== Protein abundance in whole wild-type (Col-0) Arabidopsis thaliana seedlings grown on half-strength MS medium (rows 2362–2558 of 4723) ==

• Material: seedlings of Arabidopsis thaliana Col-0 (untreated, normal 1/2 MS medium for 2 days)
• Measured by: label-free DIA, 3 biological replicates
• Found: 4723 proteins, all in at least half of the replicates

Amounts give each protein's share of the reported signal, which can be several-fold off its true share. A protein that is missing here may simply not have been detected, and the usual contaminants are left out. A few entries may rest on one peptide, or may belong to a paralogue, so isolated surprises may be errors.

Copper transport protein ATX1 (ATX1) [Q94BT9]: 14 ppm; 26S proteasome non-ATPase regulatory subunit 6 homolog (RPN7) [Q93Y35]: 14 ppm; Glycoside hydrolase family 19 catalytic domain-containing protein (At1g02360) [AT1G02360]: 14 ppm; Phosphoglycerate mutase family protein (At4g38370) [AT4G38370]: 14 ppm; AT3G28290.1: 14 ppm; Abscisic acid receptor PYL2 (PYL2) [O80992]: 14 ppm; Protein PARALOG OF AIPP2 (PAIPP2) [F4KE59]: 14 ppm; Probable small nuclear ribonucleoprotein G (At2g23930) [O82221]: 14 ppm.
Protease Do-like 7 (DEGP7) [Q8RY22]: 14 ppm; Cysteine protease XCP1 (XCP1) [O65493]: 14 ppm; Uridine/cytidine kinase UKL1, chloroplastic (UKL1) [Q9FKS0]: 14 ppm; Leucine aminopeptidase 2, chloroplastic (LAP2) [Q944P7]: 14 ppm; Vegetative storage protein 1 (VSP1) [O49195]: 14 ppm; Probable methyltransferase PMT3 (At4g14360) [Q93YV7]: 14 ppm; Sucrose nonfermenting 4-like protein (SNF4) [Q944A6]: 14 ppm; Probable inactive purple acid phosphatase 29 (PAP29) [Q9FMK9]: 14 ppm.
Peptidyl-prolyl cis-trans isomerase CYP22 (CYP22) [Q9ZVJ4]: 14 ppm; COP1-interactive protein 1 (CIP1) [F4JZY1]: 14 ppm; Probable RNA 3'-terminal phosphate cyclase-like protein (At5g22100) [Q9C578]: 14 ppm; Profilin-4 (PRF4) [Q38904]: 14 ppm, found in 2 of 3; Topless-related protein 2 (TPR2) [Q9LRZ0]: 14 ppm; Tryptophan synthase beta chain 1, chloroplastic (TSB1) [P14671]: 14 ppm; Enoyl-CoA hydratase 2, peroxisomal (ECH2) [Q8VYI3]: 14 ppm; Membrane protein of ER body-like protein (MEBL) [Q8LPT3]: 14 ppm.
Prolyl endopeptidase (At1g76140) [AT1G76140]: 14 ppm; D-ribulose kinase (XK1) [Q8L794]: 14 ppm; Lysophospholipid acyltransferase 1 (LPCAT1) [F4IDU4]: 14 ppm; Protein MEMO1 (At2g25280) [AT2G25280]: 14 ppm; protein SLOW GREEN 1, chloroplastic (SG1) [Q9LS48]: 14 ppm; Uncharacterized protein At3g47070 (At3g47070) [AT3G47070]: 14 ppm; Photosystem I chlorophyll a/b-binding protein 6, chloroplastic (LHCA6) [Q8LCQ4]: 14 ppm; 2-C-methyl-D-erythritol 4-phosphate cytidylyltransferase, chloroplastic (ISPD) [P69834]: 14 ppm.
Serine/threonine-protein kinase PBL27 (PBL27) [Q1PDV6]: 14 ppm; Vacuolar-sorting receptor 7 (VSR7) [Q8L7E3]: 14 ppm; Vacuolar protein sorting-associated protein 26A (VPS26A) [Q9FJD0]: 14 ppm; Beta-hexosaminidase 1 (HEXO1) [A7WM73]: 14 ppm; Mitogen-activated protein kinase kinase 2 (MKK2) [Q9S7U9]: 13 ppm; H/ACA ribonucleoprotein complex subunit 4 (CBF5) [Q9LD90]: 13 ppm; AT1G70200.1: 13 ppm; Peptidyl-prolyl cis-trans isomerase FKBP15-2 (FKBP15-2) [Q38936]: 13 ppm.
Probable pectin methylesterase CGR3 (CGR3) [Q0WPN7]: 13 ppm; Phenylalanine ammonia-lyase 2 (PAL2) [P45724]: 13 ppm; Peptidyl-prolyl cis-trans isomerase Pin1 (PIN1) [Q9SL42]: 13 ppm; Fatty acid amide hydrolase (FAAH) [Q7XJJ7]: 13 ppm; V-type proton ATPase subunit d1 (VHA-d1) [Q9LJI5]: 13 ppm; Trafficking protein particle complex subunit (At1g51160) [AT1G51160]: 13 ppm; Tetratricopeptide SHNi-TPR domain-containing protein (At4g37210) [AT4G37210]: 13 ppm; Endochitinase At2g43620 (At2g43620) [O22841]: 13 ppm.
Uncharacterized protein (At1g55265) [AT1G55265]: 13 ppm; At5g38890 (At5g38890) [AT5G38890]: 13 ppm; (thale cress) hypothetical protein (At1g18660) [AT1G18660]: 13 ppm; Uncharacterized protein At2g38770 (At2g38770) [AT2G38770]: 13 ppm; Nuclear cap-binding protein subunit 1 (ABH1) [Q9SIU2]: 13 ppm; Large ribosomal subunit protein uL3m (RPL3B) [Q9LRN8]: 13 ppm; Casein kinase II subunit alpha-1 (CKA1) [Q08467]: 13 ppm; Inosine triphosphate pyrophosphatase (At4g13720) [Q8L968]: 13 ppm.
At5g52190 (At5g52190) [AT5G52190]: 13 ppm; Translation initiation factor IF3-4, chloroplastic (IF3-4) [Q94B52]: 13 ppm; Pentatricopeptide repeat-containing protein At4g35850, mitochondrial (At4g35850) [Q8VYR5]: 13 ppm; ABC transporter B family member 4 (ABCB4) [O80725]: 13 ppm, found in 2 of 3; Serine/threonine-protein phosphatase 5 (PAPP5) [Q84XU2]: 13 ppm; AT1G51805.1: 13 ppm; Protein arginine N-methyltransferase PRMT10 (PRMT10) [Q9MAT5]: 13 ppm; Enoyl-CoA delta isomerase 3 (ECI3) [O23300]: 13 ppm.
Equilibrative nucleotide transporter 1 (ENT1) [Q8VXY7]: 13 ppm; AT4G27640 protein (At4g27640) [AT4G27640]: 13 ppm; Gamma carbonic anhydrase-like 1, mitochondrial (GAMMACAL1) [Q9FMV1]: 13 ppm, found in 2 of 3; AT5G35430.1: 13 ppm; CTEXP (At2g40730) [AT2G40730]: 13 ppm; Probable inactive receptor kinase At2g26730 (At2g26730) [O48788]: 13 ppm; ABC transporter B family member 25, mitochondrial (ABCB25) [Q9LVM1]: 13 ppm; TIP41-like protein (TIP41L) [Q8VXY4]: 13 ppm.
Catalase-1 (CAT1) [Q96528]: 13 ppm; Uncharacterized protein (At1g18060) [AT1G18060]: 13 ppm; 3-dehydroquinate synthase (At3g28760) [AT3G28760]: 13 ppm, found in 2 of 3; Protein AIG2 B (AIG2B) [Q9MBH2]: 13 ppm; Amine oxidase [copper-containing] gamma 1 (CuAOgamma1) [Q8H1H9]: 13 ppm; GDSL esterase/lipase At3g14220 (At3g14220) [Q9LJP2]: 13 ppm; Septum site-determining protein minD homolog, chloroplastic (MIND1) [Q9MBA2]: 13 ppm; Probable esterase KAI2 (KAI2) [Q9SZU7]: 13 ppm.
At3g17770 (At3g17770) [AT3G17770]: 13 ppm; Bifunctional riboflavin kinase/FMN phosphatase (FHY) [Q84MD8]: 13 ppm; Protein transport protein SEC23 B (SEC23B) [Q8H0S3]: 13 ppm; Inosine-5'-monophosphate dehydrogenase 1 (IMPDH) [P47996]: 13 ppm; At1g54500/F20D21_31 (At1g54500) [AT1G54500]: 13 ppm; DNA-directed RNA polymerases II, IV and V subunit 10 (NRPB10) [Q8LFJ6]: 13 ppm; 1-(5-phosphoribosyl)-5-[(5-phosphoribosylamino)methylideneamino] imidazole-4-carboxamide isomerase HISN3, chloroplastic (HISN3) [O82782]: 13 ppm; AT1G74730.1: 13 ppm.
Anthranilate synthase alpha subunit 1, chloroplastic (ASA1) [P32068]: 13 ppm; NADH dehydrogenase [ubiquinone] 1 alpha subcomplex subunit 13-A (MEE4) [Q8RWA7]: 13 ppm; 3-isopropylmalate dehydrogenase 2, chloroplastic (IMDH2) [P93832]: 13 ppm; Sucrose synthase 1 (SUS1) [P49040]: 13 ppm; AT2G01190 protein (At2g01190) [AT2G01190]: 13 ppm; Glutathione S-transferase 3, mitochondrial (At1g65820) [AT1G65820]: 13 ppm; ATP-dependent Clp protease proteolytic subunit-related protein 2, chloroplastic (CLPR2) [Q9XJ36]: 13 ppm; ER membrane protein complex subunit 8/9 homolog (EMB2731) [Q9FG71]: 13 ppm.
Carboxyl-terminal-processing peptidase 1, chloroplastic (CTPA1) [F4KHG6]: 13 ppm; Centromere/kinetochore protein zw10 homolog (ZW10) [O48626]: 13 ppm; Large ribosomal subunit protein uL22c (rpl22) [P56795]: 13 ppm; AT4G12320.1: 13 ppm; Glycerol kinase (At4g38225) [AT4G38225]: 13 ppm; Pyruvate, phosphate dikinase regulatory protein 1, chloroplastic (RP1) [O49562]: 13 ppm; Conserved oligomeric Golgi complex subunit 2 (COG2) [F4JRR1]: 13 ppm; DEK domain-containing chromatin-associated protein 4 (DEK4) [F4K4Y5]: 13 ppm.
UspA domain-containing protein (At3g11930) [AT3G11930]: 13 ppm; Phosphatidylinositol-specific phospholipase C X domain-containing protein (At4g34920) [AT4G34920]: 13 ppm; Nudix hydrolase 1 (NUDT1) [Q9CA40]: 13 ppm; Phosphomethylpyrimidine synthase, chloroplastic (THIC) [O82392]: 13 ppm; Isoaspartyl peptidase/L-asparaginase 1 (At5g08100) [P50287]: 13 ppm; Early nodulin-like protein 15 (ENODL15) [Q9SZ51]: 13 ppm; At5g11730 (At5g11730) [AT5G11730]: 13 ppm; Protein argonaute 1 (AGO1) [O04379]: 13 ppm.
Calreticulin-3 (CRT3) [O04153]: 13 ppm; glucose-6-phosphate 1-epimerase (At5g66530) [AT5G66530]: 13 ppm; Exocyst complex component SEC6 (SEC6) [Q94AI6]: 13 ppm; Cytosolic enolase 3 (ENO3) [Q9ZW34]: 13 ppm; UDP-glycosyltransferase 85A1 (UGT85A1) [Q9SK82]: 13 ppm; Cold shock protein 1 (CSP1) [O65639]: 13 ppm; Protein gamma response 1 (GR1) [Q9ZRT1]: 13 ppm; Protein PTST, chloroplastic (PTST) [Q94AX2]: 12 ppm.
Transcription factor TCP21 (TCP21) [Q9FTA2]: 12 ppm; At1g77550 (At1g77550) [AT1G77550]: 12 ppm; Cytosolic Fe-S cluster assembly factor NBP35 (NBP35) [Q8H1Q2]: 12 ppm; Protein VACUOLELESS1 (VCL1) [Q93VQ0]: 12 ppm; Methionine aminopeptidase 2B (MAP2B) [Q56Y85]: 12 ppm; TPR3 (At1g04190) [AT1G04190]: 12 ppm; Phosphatidylserine decarboxylase proenzyme 3 (PSD3) [A4GNA8]: 12 ppm; Protein COFACTOR ASSEMBLY OF COMPLEX C SUBUNIT B CCB2, chloroplastic (CCB2) [Q9FJ81]: 12 ppm.
SH3 domain-containing protein 3 (SH3P3) [Q8L7W0]: 12 ppm; WAS/WASL-interacting family protein (At1g55160) [AT1G55160]: 12 ppm; Serine/threonine protein phosphatase 2A regulatory subunit B''beta (B''BETA) [Q5QIT3]: 12 ppm; Uncharacterized protein At1g43690 (At1g43690) [AT1G43690]: 12 ppm; Photosystem I assembly protein Ycf4 (ycf4) [P56788]: 12 ppm; Peroxidase 70 (PER70) [Q9FMI7]: 12 ppm; Isopentenyl-diphosphate delta-isomerase (At5g55610) [AT5G55610]: 12 ppm; UBP1-associated protein 2C (UBA2C) [Q9LKA4]: 12 ppm.
Exocyst complex component SEC10a (SEC10a) [X5JA13]: 12 ppm; (thale cress) hypothetical protein (At5g20400) [AT5G20400]: 12 ppm; Protoporphyrinogen oxidase 2, chloroplastic/mitochondrial (PPOX2) [Q8S9J1]: 12 ppm; Peroxidase 33 (PER33) [P24101]: 12 ppm; Thioredoxin-like protein AAED1, chloroplastic (At2g37240) [Q9ZUU2]: 12 ppm; DEAD-box ATP-dependent RNA helicase 22 (RH22) [Q944S1]: 12 ppm; Trans-Golgi network-localized SYP41-interacting protein 1 (TNO1) [F4I9A2]: 12 ppm; Probable ubiquitin conjugation factor E4 (PUB1) [Q9LF41]: 12 ppm.
Homoserine dehydrogenase (At5g21060) [AT5G21060]: 12 ppm; Uncharacterized protein At5g46070 (At5g46070) [AT5G46070]: 12 ppm; Peroxidase 17 (PER17) [Q9SJZ2]: 12 ppm; AT4G00860.1: 12 ppm; LOW PSII ACCUMULATION-like protein (At4g28740) [AT4G28740]: 12 ppm; Protein CHLORORESPIRATORY REDUCTION 42, chloroplastic (CRR42) [F4K6X0]: 12 ppm; Methionine aminopeptidase 1D, chloroplastic/mitochondrial (MAP1D) [Q9FV50]: 12 ppm, found in 2 of 3; Pectinesterase/pectinesterase inhibitor 3 (PME3) [O49006]: 12 ppm.
Xyloglucan 6-xylosyltransferase 4 (XXT4) [Q9M9U0]: 12 ppm; FGGY carbohydrate kinase domain-containing protein (At4g30310) [AT4G30310]: 12 ppm; Non-lysosomal glucosylceramidase (At3g24180) [AT3G24180]: 12 ppm, found in 2 of 3; FAD synthase (At5g03430) [AT5G03430]: 12 ppm; Peroxidase 72 (PER72) [Q9FJZ9]: 12 ppm; Uridine kinase-like protein 3 (UKL3) [Q8VYB2]: 12 ppm; Carbon catabolite repressor protein 4 homolog 1 (CCR4-1) [Q8W0Z9]: 12 ppm; Phytyl ester synthase 1, chloroplastic (PES1) [Q9ZVN2]: 12 ppm.
Beta-galactosidase 9 (BGAL9) [Q9SCV3]: 12 ppm; 2-oxoadipate dioxygenase/decarboxylase, chloroplastic (At1g07040) [Q9LMJ7]: 12 ppm; Kunitz trypsin inhibitor 4 (KTI4) [Q8RXD5]: 12 ppm; (DL)-glycerol-3-phosphatase 1, mitochondrial (GPP1) [F4JTE7]: 12 ppm; H/ACA ribonucleoprotein complex subunit 2-like protein (At5g08180) [Q9LEY9]: 12 ppm; Cell division cycle 5-like protein (CDC5) [P92948]: 12 ppm; Serine carboxypeptidase-like 27 (SCPL27) [Q9SFB5]: 12 ppm; Serine/arginine-rich SC35-like splicing factor SCL30A (SCL30A) [Q9LHP2]: 12 ppm.
Probable calcium-binding protein CML20 (CML20) [O82659]: 12 ppm; Pyruvate kinase (At5g63680) [AT5G63680]: 12 ppm; Vacuolar protein sorting-associated protein 2 homolog 1 (VPS2.1) [Q9SKI2]: 12 ppm, found in 2 of 3; Protein TIC 214 (TIC214) [P56785]: 12 ppm; SH3 domain-containing protein 1 (SH3P1) [Q9C865]: 12 ppm; Protein transport protein SEC23 D (SEC23D) [Q9ZQH3]: 12 ppm; Microtubule-associated protein 70-4 (MAP70.4) [Q9LQU7]: 12 ppm; Probable pectin methylesterase CGR2 (CGR2) [Q9M2Y6]: 12 ppm.
2-alkenal reductase [NAD(P)(+)] (At5g17000) [AT5G17000]: 12 ppm; Probable zinc metalloprotease EGY1, chloroplastic (EGY1) [Q949Y5]: 12 ppm; Receptor-like kinase TMK4 (TMK4) [Q9LK43]: 12 ppm; Probable LRR receptor-like serine/threonine-protein kinase At1g53430 (At1g53430) [C0LGG8]: 12 ppm; UDP-glycosyltransferase 74B1 (UGT74B1) [O48676]: 12 ppm; FACT complex subunit SPT16 (SPT16) [O82491]: 12 ppm; Serine/arginine-rich splicing factor RS2Z33 (RS2Z33) [Q8VYA5]: 12 ppm, found in 2 of 3; Protein disulfide-isomerase 5-4 (PDIL5-4) [Q9T042]: 12 ppm.
RNA-binding protein BRN1 (BRN1) [Q8LFS6]: 12 ppm; Replication factor C subunit 3 (RFC3) [Q8VXX4]: 12 ppm; Hypersensitive-induced response protein 4 (HIR4) [Q9FHM7]: 12 ppm; Probable pectate lyase 18 (At4g24780) [Q9C5M8]: 12 ppm; Beta-galactosidase 10 (BGAL10) [Q9FN08]: 12 ppm; Berberine bridge enzyme-like 8 (At1g30700) [Q9SA85]: 12 ppm; Germin-like protein subfamily 2 member 2 (At1g02335) [Q9FZ27]: 12 ppm; AT1G19140.1: 12 ppm.
Uncharacterized protein (At3g57990) [AT3G57990]: 12 ppm; HD/PDEase domain-containing protein (At1g17330) [AT1G17330]: 12 ppm; Cellulose synthase A catalytic subunit 1 [UDP-forming] (CESA1) [O48946]: 12 ppm; Pyrophosphate--fructose 6-phosphate 1-phosphotransferase subunit beta 1 (PFP-BETA1) [Q8W4M5]: 12 ppm; (thale cress) hypothetical protein (At5g44730) [AT5G44730]: 12 ppm.